**RPLP1, Large ribosomal subunit protein P1 in Bos taurus [Q56K14]**

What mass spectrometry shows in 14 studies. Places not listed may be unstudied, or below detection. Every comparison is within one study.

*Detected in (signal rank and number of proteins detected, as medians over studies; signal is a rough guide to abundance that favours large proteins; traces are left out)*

  granulosa cells | no. 32 of 4100 (1 study)
  submandibular gland | no. 64 of 3100 (1 study)
  oocytes | no. 76 of 560 (1 study)
  anterior pituitary | no. 430 of 3800 (1 study)
  corpus luteum | no. 300 of 1700 (1 study)
  endometrial epithelial cells | no. 460 of 1700 (1 study)
  liver | no. 450 of 720 (1 study)
  cumulus cells | no. 870 of 2100 (1 study)
  blastocyst | no. 1000 of 2000 (1 study)
  sperm | no. 890 of 1400 (1 study)
  kidney | no. 3400 of 5200 (1 study)

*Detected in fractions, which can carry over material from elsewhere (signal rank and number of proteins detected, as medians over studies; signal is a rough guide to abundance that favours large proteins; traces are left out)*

  uterine fluid, extracellular vesicles | no. 190 of 2100 (1 study)
  heart, mitochondria | no. 330 of 3500 (1 study)

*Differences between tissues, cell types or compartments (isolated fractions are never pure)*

  outer cortex region 1 vs outer cortex region 2, in soluble fraction of lens cortex fiber cells from bovine lenses: 3.8-fold higher (n=4)